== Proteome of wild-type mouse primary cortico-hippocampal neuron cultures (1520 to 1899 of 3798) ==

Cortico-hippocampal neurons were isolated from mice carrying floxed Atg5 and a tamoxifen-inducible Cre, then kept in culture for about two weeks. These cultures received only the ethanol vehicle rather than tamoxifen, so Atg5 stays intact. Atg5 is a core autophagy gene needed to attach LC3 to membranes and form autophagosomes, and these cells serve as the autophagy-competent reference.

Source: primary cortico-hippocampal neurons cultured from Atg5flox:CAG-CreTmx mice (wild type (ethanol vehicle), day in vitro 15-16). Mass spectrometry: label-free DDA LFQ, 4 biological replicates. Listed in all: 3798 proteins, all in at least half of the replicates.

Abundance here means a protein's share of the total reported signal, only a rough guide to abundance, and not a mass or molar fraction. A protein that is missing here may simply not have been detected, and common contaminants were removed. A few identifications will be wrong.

Syntaxin-7 (Stx7): 73 ppm; OCIA domain-containing protein 1 (Ociad1): 73 ppm; NADH dehydrogenase [ubiquinone] 1 beta subcomplex subunit 3 (Ndufb3): 73 ppm; Glycerol-3-phosphate phosphatase (Pgp): 73 ppm; Branched-chain-amino-acid aminotransferase, cytosolic (Bcat1): 73 ppm; Ras GTPase-activating protein-binding protein 1 (G3bp1): 73 ppm; Methionine adenosyltransferase 2 subunit beta (Mat2b): 73 ppm; Ran GTPase-activating protein 1 (Rangap1): 73 ppm; Interleukin enhancer-binding factor 2 (Ilf2): 73 ppm; Sacsin (Sacs): 72 ppm, found in 3 of 4.
Splicing factor U2AF 65 kDa subunit (U2af2): 72 ppm; Transmembrane emp24 domain-containing protein 9 (Tmed9): 72 ppm; Mitochondrial import inner membrane translocase subunit Tim13 (Timm13): 72 ppm; NADH-ubiquinone oxidoreductase chain 5 (Mtnd5): 72 ppm; Cytoplasmic FMR1-interacting protein 1 (Cyfip1): 72 ppm; Stromal cell-derived factor 2 (Sdf2): 72 ppm; GrpE protein homolog 1, mitochondrial (Grpel1): 72 ppm; Syndetin (Vps50): 72 ppm; MOB-like protein phocein (Mob4): 72 ppm; Golgi resident protein GCP60 (Acbd3): 71 ppm.
Importin subunit alpha-3 (Kpna4): 71 ppm; Omega-amidase NIT2 (Nit2): 71 ppm; SH3 and PX domain-containing protein 2B (Sh3pxd2b): 71 ppm; Phosphatidylinositol transfer protein beta isoform (Pitpnb): 71 ppm; Ras-related protein Rab-1B (Rab1b): 71 ppm; 28 kDa heat- and acid-stable phosphoprotein (Pdap1): 71 ppm; Small ribosomal subunit protein uS8 (Rps15a): 71 ppm; Ras-related protein Rab-5C (Rab5c): 71 ppm; Coatomer subunit epsilon (Cope): 71 ppm; Neuronal growth regulator 1 (Negr1): 70 ppm.
Small ribosomal subunit protein eS21 (Rps21): 70 ppm; Ferrochelatase, mitochondrial (Fech): 70 ppm; NAD-dependent protein deacetylase sirtuin-2 (Sirt2): 70 ppm; Histone deacetylase 2 (Hdac2): 70 ppm; Epsin-1 (Epn1): 70 ppm; Inactive dipeptidyl peptidase 10 (Dpp10): 70 ppm; Vesicular integral-membrane protein VIP36 (Lman2): 70 ppm; Tetraspanin-6 (Tspan6): 70 ppm; Chromobox protein homolog 3 (Cbx3): 69 ppm; Ankyrin-3 (Ank3): 69 ppm, found in 3 of 4.
Guanylate kinase (Guk1): 69 ppm; Liprin-alpha-2 (Ppfia2): 69 ppm, found in 3 of 4; Carboxypeptidase D (Cpd): 68 ppm; ERI1 exoribonuclease 3 (Eri3): 68 ppm; Delta(3,5)-Delta(2,4)-dienoyl-CoA isomerase, mitochondrial (Ech1): 68 ppm; Hydroxysteroid dehydrogenase-like protein 2 (Hsdl2): 68 ppm, found in 3 of 4; Thioredoxin-related transmembrane protein 2 (Tmx2): 68 ppm; Synapsin-3 (Syn3): 68 ppm, found in 3 of 4; Adenylate kinase 2, mitochondrial (Ak2): 68 ppm; Neurexin-2 (Nrxn2): 68 ppm.
Rho GTPase-activating protein 5 (Arhgap5): 67 ppm; Integrin beta-5 (Itgb5): 67 ppm; Protein Hook homolog 3 (Hook3): 67 ppm; Clathrin interactor 1 (Clint1): 67 ppm; Large ribosomal subunit protein uL14 (Rpl23): 67 ppm; Transmembrane protein 65 (Tmem65): 67 ppm; 1-acyl-sn-glycerol-3-phosphate acyltransferase gamma (Agpat3): 67 ppm; Cytoplasmic phosphatidylinositol transfer protein 1 (Pitpnc1): 67 ppm; Ubiquitin-like FUBI-ribosomal protein eS30 fusion protein (Fau): 67 ppm, found in 3 of 4; Eukaryotic initiation factor 4A-III (Eif4a3): 67 ppm.
Microtubule-associated protein 1S (Map1s): 67 ppm; Lymphocyte antigen 6H (Ly6h): 67 ppm; Ataxin-2-like protein (Atxn2l): 67 ppm; Protein S100-A10 (S100a10): 67 ppm; Golgi reassembly-stacking protein 2 (Gorasp2): 67 ppm; Translocon-associated protein subunit delta (Ssr4): 67 ppm; Enhancer of rudimentary homolog (Erh): 67 ppm; Calcium/calmodulin-dependent protein kinase type 1D (Camk1d): 66 ppm; Dystrobrevin alpha (Dtna): 66 ppm; Arf-GAP domain and FG repeat-containing protein 1 (Agfg1): 66 ppm.
Xaa-Pro dipeptidase (Pepd): 66 ppm; NADH dehydrogenase [ubiquinone] 1 alpha subcomplex subunit 12 (Ndufa12): 66 ppm; Prostaglandin reductase 2 (Ptgr2): 66 ppm; Protein phosphatase 1F (Ppm1f): 66 ppm; Small ribosomal subunit protein eS24 (Rps24): 66 ppm; Gamma-aminobutyric acid receptor-associated protein-like 1 (Gabarapl1): 66 ppm; Elongation factor G, mitochondrial (Gfm1): 66 ppm; Ras-related protein Rap-2b (Rap2b): 66 ppm; 4-trimethylaminobutyraldehyde dehydrogenase (Aldh9a1): 66 ppm; V-type proton ATPase 16 kDa proteolipid subunit c (Atp6v0c): 66 ppm.
Serine/threonine-protein kinase PAK 3 (Pak3): 66 ppm, found in 3 of 4; CAAX prenyl protease 1 homolog (Zmpste24): 65 ppm; Vacuolar protein sorting-associated protein VTA1 homolog (Vta1): 65 ppm; PAT complex subunit CCDC47 (Ccdc47): 65 ppm; Protein piccolo (Pclo): 65 ppm; Exopolyphosphatase PRUNE1 (Prune1): 65 ppm; Synaptic vesicle glycoprotein 2B (Sv2b): 65 ppm; Small nuclear ribonucleoprotein Sm D1 (Snrpd1): 65 ppm; Splicing factor 3B subunit 1 (Sf3b1): 64 ppm; Ubiquitin recognition factor in ER-associated degradation protein 1 (Ufd1): 64 ppm.
Plasminogen receptor (KT) (Plgrkt): 64 ppm; Ubiquitin-protein ligase E3A (Ube3a): 64 ppm; Low molecular weight phosphotyrosine protein phosphatase (Acp1): 64 ppm; Eukaryotic translation initiation factor 2 subunit 2 (Eif2s2): 64 ppm; Scaffold protein ILK (Ilk): 64 ppm; Ephrin type-B receptor 2 (Ephb2): 64 ppm; Heat shock 70 kDa protein 1A (Hspa1a/Hspa1b): 64 ppm; Mitochondrial carnitine/acylcarnitine carrier protein (Slc25a20): 64 ppm; Disintegrin and metalloproteinase domain-containing protein 22 (Adam22): 64 ppm, found in 3 of 4; Cyclin-G-associated kinase (Gak): 64 ppm.
Prefoldin subunit 1 (Pfdn1): 63 ppm; Heterochromatin protein 1-binding protein 3 (Hp1bp3): 63 ppm; Mitogen-activated protein kinase 8 (Mapk8): 63 ppm; Rho guanine nucleotide exchange factor 12 (Arhgef12): 63 ppm; Sorbitol dehydrogenase (Sord): 63 ppm; Putative lipid scramblase CLPTM1 (Clptm1): 63 ppm; SH3-containing GRB2-like protein 3-interacting protein 1 (Sgip1): 63 ppm; MAP/microtubule affinity-regulating kinase 3 (Mark3): 63 ppm; Programmed cell death protein 6 (Pdcd6): 63 ppm; Interleukin enhancer-binding factor 3 (Ilf3): 63 ppm.
Plexin-D1 (Plxnd1): 63 ppm; Kinesin light chain 2 (Klc2): 63 ppm; Retinol dehydrogenase 11 (Rdh11): 63 ppm; Serine/arginine-rich splicing factor 2 (Srsf2): 62 ppm; Guanine nucleotide-binding protein-like 1 (Gnl1): 62 ppm; Multifunctional protein CAD (Cad): 62 ppm; 55 kDa erythrocyte membrane protein (Mpp1): 62 ppm; Alpha-ketoglutarate dehydrogenase component 4 (Kgd4): 62 ppm; Translation initiation factor eIF2B subunit beta (Eif2b2): 62 ppm; Geranylgeranyl transferase type-2 subunit alpha (Rabggta): 62 ppm.
Succinate dehydrogenase cytochrome b560 subunit, mitochondrial (Sdhc): 62 ppm; ADP-ribosylation factor-like protein 8B (Arl8b): 62 ppm; Mitochondrial-processing peptidase subunit alpha (Pmpca): 62 ppm; Proto-oncogene tyrosine-protein kinase Src (Src): 62 ppm; CLIP-associating protein 1 (Clasp1): 62 ppm; Dynactin subunit 3 (Dctn3): 62 ppm; Fibrinogen gamma chain (Fgg): 62 ppm; Mitochondrial import inner membrane translocase subunit TIM44 (Timm44): 62 ppm, found in 3 of 4; BAR/IMD domain-containing adapter protein 2 (Baiap2): 62 ppm; Thioredoxin-related transmembrane protein 4 (Tmx4): 62 ppm.
Aflatoxin B1 aldehyde reductase member 2 (Akr7a2): 62 ppm; 3-hydroxyisobutyryl-CoA hydrolase, mitochondrial (Hibch): 62 ppm; Glyoxylate reductase/hydroxypyruvate reductase (Grhpr): 62 ppm; Neurofilament medium polypeptide (Nefm): 62 ppm; Galectin-related protein (Lgalsl): 61 ppm; Glycylpeptide N-tetradecanoyltransferase 2 (Nmt2): 61 ppm; Phosphomannomutase 1 (Pmm1): 61 ppm; Neuron navigator 1 (Nav1): 61 ppm, found in 3 of 4; Mitochondrial import inner membrane translocase subunit Tim8 A (Timm8a1): 61 ppm; Adipose-secreted signaling protein (Adissp): 61 ppm.
Solute carrier family 2, facilitated glucose transporter member 3 (Slc2a3): 61 ppm; Protein FAM136A (Fam136a): 61 ppm, found in 3 of 4; Copine-6 (Cpne6): 61 ppm; Importin-9 (Ipo9): 61 ppm; AMP deaminase 2 (Ampd2): 61 ppm; Neuronal calcium sensor 1 (Ncs1): 61 ppm; Peroxisomal carnitine O-octanoyltransferase (Crot): 60 ppm; Rab3 GTPase-activating protein non-catalytic subunit (Rab3gap2): 60 ppm; N-acylneuraminate cytidylyltransferase (Cmas): 60 ppm; 116 kDa U5 small nuclear ribonucleoprotein component (Eftud2): 60 ppm.
Numb-like protein (Numbl): 60 ppm; Metaxin-2 (Mtx2): 60 ppm; Myelin basic protein (Mbp): 60 ppm; Serine/threonine-protein kinase MRCK alpha (Cdc42bpa): 60 ppm; Regulator of G-protein signaling 7 (Rgs7): 60 ppm, found in 3 of 4; Thrombospondin-4 (Thbs4): 60 ppm; Guanylate cyclase soluble subunit beta-1 (Gucy1b1): 60 ppm, found in 3 of 4; Nischarin (Nisch): 60 ppm; Prolyl 4-hydroxylase subunit alpha-1 (P4ha1): 59 ppm; Acidic leucine-rich nuclear phosphoprotein 32 family member B (Anp32b): 59 ppm.
Kinesin-like protein KIF3B (Kif3b): 59 ppm; CCA tRNA nucleotidyltransferase 1, mitochondrial (Trnt1): 59 ppm; Mitochondrial pyruvate carrier 1 (Mpc1): 59 ppm; Insulin-like growth factor-binding protein 5 (Igfbp5): 59 ppm; KIF-binding protein (Kifbp): 59 ppm; Serine/threonine-protein kinase OSR1 (Oxsr1): 59 ppm; Acyl-coenzyme A thioesterase 11 (Acot11): 59 ppm; Aldehyde dehydrogenase X, mitochondrial (Aldh1b1): 59 ppm; Lanosterol 14-alpha demethylase (Cyp51a1): 59 ppm; Armadillo repeat-containing protein 1 (Armc1): 59 ppm.
Mitochondrial carrier homolog 1 (Mtch1): 58 ppm; N-alpha-acetyltransferase 50 (Naa50): 58 ppm; Isobutyryl-CoA dehydrogenase, mitochondrial (Acad8): 58 ppm; Synaptogyrin-3 (Syngr3): 58 ppm, found in 3 of 4; Striatin-4 (Strn4): 58 ppm; Cell adhesion molecule 4 (Cadm4): 58 ppm; Methylcrotonoyl-CoA carboxylase subunit alpha, mitochondrial (Mccc1): 58 ppm; Glycogen synthase kinase-3 alpha (Gsk3a): 58 ppm; LRP chaperone MESD (Mesd): 58 ppm; Spermine synthase (Sms): 58 ppm.
Inosine-5'-monophosphate dehydrogenase 2 (Impdh2): 58 ppm; Ribose-phosphate pyrophosphokinase 2 (Prps2): 58 ppm; NAD kinase 2, mitochondrial (Nadk2): 58 ppm; Apoptosis regulator BAX (Bax): 58 ppm; Prostaglandin E synthase 2 (Ptges2): 58 ppm; Palmitoyl thioesterase CPT1C (Cpt1c): 58 ppm; Crk-like protein (Crkl): 58 ppm; Kinesin-like protein KIF21A (Kif21a): 57 ppm; Sodium/calcium exchanger 2 (Slc8a2): 57 ppm; Transforming growth factor-beta-induced protein ig-h3 (Tgfbi): 57 ppm.
Actin-binding LIM protein 1 (Ablim1): 57 ppm; Heterogeneous nuclear ribonucleoprotein D-like (Hnrnpdl): 57 ppm; Transportin-3 (Tnpo3): 57 ppm; DnaJ homolog subfamily B member 4 (Dnajb4): 57 ppm; NEDD8-activating enzyme E1 regulatory subunit (Nae1): 57 ppm; Sorting nexin-4 (Snx4): 57 ppm; Tripartite motif-containing protein 3 (Trim3): 57 ppm; Protein phosphatase 1 regulatory subunit 1A (Ppp1r1a): 57 ppm, found in 3 of 4; L-xylulose reductase (Dcxr): 57 ppm; Glucosamine-6-phosphate deaminase 1 (Gnpda1): 56 ppm.
26S proteasome non-ATPase regulatory subunit 9 (Psmd9): 56 ppm; DnaJ homolog subfamily C member 11 (Dnajc11): 56 ppm; YTH domain-containing family protein 3 (Ythdf3): 56 ppm; Enoyl-CoA delta isomerase 1, mitochondrial (Eci1): 56 ppm; ATP-dependent RNA helicase A (Dhx9): 56 ppm; Stromal membrane-associated protein 1 (Smap1): 56 ppm; Alpha-2-macroglobulin-P (A2m): 56 ppm; Small nuclear ribonucleoprotein-associated protein B (Snrpb/Snrpn): 56 ppm; Putative adenosylhomocysteinase 3 (Ahcyl2): 56 ppm; Coatomer subunit zeta-1 (Copz1): 56 ppm.
Transmembrane 9 superfamily member 4 (Tm9sf4): 55 ppm; Long-chain fatty acid transport protein 4 (Slc27a4): 55 ppm; Disco-interacting protein 2 homolog B (Dip2b): 55 ppm; Arf-GAP with GTPase, ANK repeat and PH domain-containing protein 3 (Agap3): 55 ppm, found in 3 of 4; Carnitine O-palmitoyltransferase 2, mitochondrial (Cpt2): 55 ppm; NADH-ubiquinone oxidoreductase chain 4 (Mtnd4): 55 ppm; Prostaglandin F2 receptor negative regulator (Ptgfrn): 55 ppm; Protein enabled homolog (Enah): 55 ppm; Exocyst complex component 1 (Exoc1): 55 ppm; Saccharopine dehydrogenase-like oxidoreductase (Sccpdh): 55 ppm.
S-methyl-5'-thioadenosine phosphorylase (Mtap): 55 ppm; Mitochondrial import receptor subunit TOM34 (Tomm34): 54 ppm; Microsomal glutathione S-transferase 1 (Mgst1): 54 ppm, found in 3 of 4; NIF3-like protein 1 (Nif3l1): 54 ppm; Sortilin-related receptor (Sorl1): 54 ppm; Protein phosphatase 1 regulatory subunit 12B (Ppp1r12b): 54 ppm, found in 3 of 4; Beta-actin-like protein 2 (Actbl2): 54 ppm, found in 3 of 4; Anamorsin (Ciapin1): 54 ppm; Enhancer of mRNA-decapping protein 4 (Edc4): 54 ppm; CDP-diacylglycerol--inositol 3-phosphatidyltransferase (Cdipt): 53 ppm.
Galactokinase (Galk1): 53 ppm; Isochorismatase domain-containing protein 1 (Isoc1): 53 ppm, found in 3 of 4; BTB/POZ domain-containing protein KCTD12 (Kctd12): 53 ppm; Vacuolar protein sorting-associated protein 4A (Vps4a): 53 ppm; Malignant T-cell-amplified sequence 1 (Mcts1): 53 ppm; Arylsulfatase A (Arsa): 53 ppm; Succinate--CoA ligase [GDP-forming] subunit beta, mitochondrial (Suclg2): 53 ppm; Ethanolamine-phosphate cytidylyltransferase (Pcyt2): 53 ppm, found in 3 of 4; Shootin-1 (Shtn1): 53 ppm, found in 3 of 4; Dolichyl-diphosphooligosaccharide--protein glycosyltransferase subunit STT3A (Stt3a): 53 ppm.
Abl interactor 2 (Abi2): 53 ppm; Ras-related protein R-Ras2 (Rras2): 53 ppm; Beta-adrenergic receptor kinase 1 (Grk2): 53 ppm, found in 3 of 4; Cleavage and polyadenylation specificity factor subunit 5 (Nudt21): 53 ppm; Fibronectin type III and SPRY domain-containing protein 1 (Fsd1): 53 ppm, found in 3 of 4; Dynactin subunit 4 (Dctn4): 53 ppm; Testican-2 (Spock2): 53 ppm; Vacuolar protein sorting-associated protein 45 (Vps45): 52 ppm, found in 3 of 4; Glutaredoxin-related protein 5, mitochondrial (Glrx5): 52 ppm; NEDD8-activating enzyme E1 catalytic subunit (Uba3): 52 ppm.
Adenine phosphoribosyltransferase (Aprt): 52 ppm; Ragulator complex protein LAMTOR1 (Lamtor1): 52 ppm; Rho guanine nucleotide exchange factor 2 (Arhgef2): 52 ppm; Vesicular glutamate transporter 1 (Slc17a7): 52 ppm, found in 3 of 4; Chromodomain-helicase-DNA-binding protein 4 (Chd4): 52 ppm; MYG1 exonuclease (Myg1): 51 ppm; Rap guanine nucleotide exchange factor 2 (Rapgef2): 51 ppm; Ribosome maturation protein SBDS (Sbds): 51 ppm; Dynein light chain Tctex-type 1 (Dynlt1): 51 ppm; Eukaryotic translation elongation factor 1 epsilon-1 (Eef1e1): 51 ppm.
Metaxin-1 (Mtx1): 51 ppm; Phosphoacetylglucosamine mutase (Pgm3): 51 ppm; Pyridoxal-dependent decarboxylase domain-containing protein 1 (Pdxdc1): 51 ppm; ADP-ribosylation factor 2 (Arf2): 51 ppm; Exocyst complex component 5 (Exoc5): 51 ppm; Serine/threonine-protein phosphatase 6 catalytic subunit (Ppp6c): 51 ppm; Rabankyrin-5 (Ankfy1): 51 ppm; GMP reductase 1 (Gmpr): 51 ppm; Phospholipid transfer protein C2CD2L (C2cd2l): 51 ppm, found in 3 of 4; Exocyst complex component 2 (Exoc2): 51 ppm.
Macrophage-capping protein (Capg): 50 ppm, found in 3 of 4; A-kinase anchor protein 7 isoform alpha (Akap7): 50 ppm; Ras-related GTP-binding protein A (Rraga): 50 ppm; Importin subunit alpha-7 (Kpna6): 50 ppm; Protein LYRIC (Mtdh): 50 ppm; Heat shock factor-binding protein 1 (Hsbp1): 50 ppm; eIF5-mimic protein 1 (Bzw2): 50 ppm; Arf-GAP with SH3 domain, ANK repeat and PH domain-containing protein 1 (Asap1): 50 ppm; Cell cycle and apoptosis regulator protein 2 (Ccar2): 50 ppm, found in 3 of 4; Echinoderm microtubule-associated protein-like 4 (Eml4): 50 ppm, found in 3 of 4.
Prefoldin subunit 5 (Pfdn5): 49 ppm; F-BAR domain only protein 2 (Fcho2): 49 ppm, found in 3 of 4; Rab3 GTPase-activating protein catalytic subunit (Rab3gap1): 49 ppm; Acyl-coenzyme A thioesterase 13 (Acot13): 49 ppm; U1 small nuclear ribonucleoprotein 70 kDa (Snrnp70): 49 ppm; Exportin-7 (Xpo7): 49 ppm; AP-3 complex subunit mu-2 (Ap3m2): 49 ppm, found in 3 of 4; Transportin-1 (Tnpo1): 49 ppm, found in 3 of 4; Actin-histidine N-methyltransferase (Setd3): 49 ppm; Elongation factor Ts, mitochondrial (Tsfm): 49 ppm.
ADP-sugar pyrophosphatase (Nudt5): 49 ppm; 3-hydroxyisobutyrate dehydrogenase, mitochondrial (Hibadh): 49 ppm; Kinesin-like protein KIF3A (Kif3a): 49 ppm; Leucine-rich repeat-containing protein 4B (Lrrc4b): 49 ppm; Pyruvate dehydrogenase phosphatase regulatory subunit, mitochondrial (Pdpr): 49 ppm; 1,5-anhydro-D-fructose reductase (Akr1e2): 49 ppm; RNA-binding protein Musashi homolog 1 (Msi1): 49 ppm, found in 3 of 4; Tumor susceptibility gene 101 protein (Tsg101): 48 ppm; Protein PRRC2C (Prrc2c): 48 ppm; Lamina-associated polypeptide 2, isoforms beta/delta/epsilon/gamma (Tmpo): 48 ppm.
Triokinase/FMN cyclase (Tkfc): 48 ppm; Protein phosphatase inhibitor 2 (Ppp1r2): 48 ppm; Cell division cycle protein 23 homolog (Cdc23): 48 ppm, found in 3 of 4; Calcium/calmodulin-dependent protein kinase kinase 2 (Camkk2): 48 ppm, found in 3 of 4; Inositol 1,4,5-trisphosphate-gated calcium channel ITPR2 (Itpr2): 48 ppm; Myeloid-derived growth factor (Mydgf): 48 ppm; Tensin-3 (Tns3): 48 ppm, found in 3 of 4; Protein bassoon (Bsn): 48 ppm, found in 3 of 4; Protein S100-B (S100b): 48 ppm; ER membrane protein complex subunit 2 (Emc2): 48 ppm.
Neuron-specific calcium-binding protein hippocalcin (Hpca): 48 ppm, found in 3 of 4; Serine/threonine-protein phosphatase 2A 56 kDa regulatory subunit alpha isoform (Ppp2r5a): 47 ppm; Serine/threonine-protein kinase BRSK1 (Brsk1): 47 ppm, found in 3 of 4; 7-dehydrocholesterol reductase (Dhcr7): 47 ppm; Emerin (Emd): 47 ppm; E3 ubiquitin-protein ligase NEDD4-like (Nedd4l): 47 ppm; Mitogen-activated protein kinase kinase kinase kinase 4 (Map4k4): 47 ppm; Sorting nexin-6 (Snx6): 47 ppm; Integral membrane protein 2C (Itm2c): 47 ppm; Fractalkine (Cx3cl1): 47 ppm, found in 3 of 4.
Kalirin (Kalrn): 47 ppm, found in 3 of 4; E3 ubiquitin-protein ligase RNF14 (Rnf14): 47 ppm; Thioredoxin, mitochondrial (Txn2): 47 ppm; Aminoacyl tRNA synthase complex-interacting multifunctional protein 2 (Aimp2): 47 ppm; Choline transporter-like protein 1 (Slc44a1): 47 ppm; Glutamate receptor 3 (Gria3): 47 ppm; Mevalonate kinase (Mvk): 47 ppm; Intercellular adhesion molecule 1 (Icam1): 47 ppm; Sphingosine-1-phosphate lyase 1 (Sgpl1): 47 ppm, found in 3 of 4; Actin-related protein 10 (Actr10): 47 ppm.
Coatomer subunit gamma-2 (Copg2): 46 ppm; Elongator complex protein 1 (Elp1): 46 ppm; Gamma-aminobutyric acid type B receptor subunit 1 (Gabbr1): 46 ppm; Alpha-N-acetylgalactosaminidase (Naga): 46 ppm; Presequence protease, mitochondrial (Pitrm1): 46 ppm; ER membrane protein complex subunit 8 (Emc8): 46 ppm; Ubiquitin carboxyl-terminal hydrolase 15 (Usp15): 46 ppm; Intraflagellar transport protein 22 homolog (Ift22): 46 ppm; Immunity-related GTPase family Q protein (Irgq): 46 ppm, found in 3 of 4; Thioredoxin-related transmembrane protein 1 (Tmx1): 46 ppm.
RNA-binding protein EWS (Ewsr1): 46 ppm; Prenylcysteine oxidase 1-like (Pcyox1l): 46 ppm; CCHC-type zinc finger nucleic acid binding protein (Cnbp): 46 ppm; Sulfite oxidase, mitochondrial (Suox): 46 ppm, found in 3 of 4; NAD-dependent malic enzyme, mitochondrial (Me2): 46 ppm; Ryanodine receptor 2 (Ryr2): 45 ppm; Vacuolar protein sorting-associated protein 51 homolog (Vps51): 45 ppm; Gamma-aminobutyric acid receptor subunit beta-3 (Gabrb3): 45 ppm, found in 3 of 4; GTP-binding protein Rheb (Rheb): 45 ppm; Growth arrest-specific protein 7 (Gas7): 45 ppm.
Sec1 family domain-containing protein 1 (Scfd1): 45 ppm; Ubiquitin carboxyl-terminal hydrolase isozyme L5 (Uchl5): 45 ppm; Serine/threonine-protein kinase PAK 1 (Pak1): 45 ppm; Cullin-4A (Cul4a): 45 ppm; F-box/LRR-repeat protein 16 (Fbxl16): 45 ppm, found in 3 of 4; Alpha-catulin (Ctnnal1): 45 ppm, found in 3 of 4; U5 small nuclear ribonucleoprotein 200 kDa helicase (Snrnp200): 45 ppm; Leucine-rich repeat and immunoglobulin-like domain-containing nogo receptor-interacting protein 1 (Lingo1): 44 ppm, found in 3 of 4; Probable phospholipid-transporting ATPase IIA (Atp9a): 44 ppm; Sphingomyelin phosphodiesterase 3 (Smpd3): 44 ppm, found in 3 of 4.
BRO1 domain-containing protein BROX (Brox): 44 ppm; VPS10 domain-containing receptor SorCS2 (Sorcs2): 44 ppm; Peptidyl-prolyl cis-trans isomerase FKBP8 (Fkbp8): 44 ppm; GPI-anchor transamidase component PIGS (Pigs): 44 ppm; Ubiquitin-like modifier-activating enzyme 6 (Uba6): 44 ppm; Fibromodulin (Fmod): 44 ppm; FSD1-like protein (Fsd1l): 44 ppm, found in 3 of 4; EARP and GARP complex-interacting protein 1 (Eipr1): 44 ppm, found in 3 of 4; CUGBP Elav-like family member 1 (Celf1): 44 ppm; Bcl-2-like protein 13 (Bcl2l13): 44 ppm.
Endoplasmic reticulum transmembrane helix translocase (Atp13a1): 44 ppm; Methylcrotonoyl-CoA carboxylase beta chain, mitochondrial (Mccc2): 44 ppm; Serine/threonine-protein phosphatase 6 regulatory subunit 3 (Ppp6r3): 44 ppm; Surfeit locus protein 4 (Surf4): 44 ppm; Glutathione S-transferase 3, mitochondrial (Mgst3): 44 ppm; Plexin-B1 (Plxnb1): 44 ppm; Brefeldin A-inhibited guanine nucleotide-exchange protein 3 (Arfgef3): 44 ppm, found in 3 of 4; RNA-binding protein Nova-1 (Nova1): 44 ppm, found in 3 of 4; Large ribosomal subunit protein eL42 (Rpl36a): 43 ppm, found in 3 of 4; Mannose-6-phosphate isomerase (Mpi): 43 ppm.